Mycobacterium tuberculosis car – Carboxylic acid reductase

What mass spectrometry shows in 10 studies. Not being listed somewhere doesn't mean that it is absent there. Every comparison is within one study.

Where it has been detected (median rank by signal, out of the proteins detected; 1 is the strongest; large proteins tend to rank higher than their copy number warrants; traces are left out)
- cultured cells: no. 710 of 2100 (10 studies, middle half 580 to 1100)

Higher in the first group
- corramycin (0.125x MIC, 5 d) vs DMSO, in Mycobacterium tuberculosis H37Ra cells grown in 7H9 medium with OADC: 1.8-fold (n=4)
- acid stress pH 4.5 vs pH 6.5, in cell lysate of Mycobacterium tuberculosis clinical isolate S169 cultures: 1.5-fold (n=3)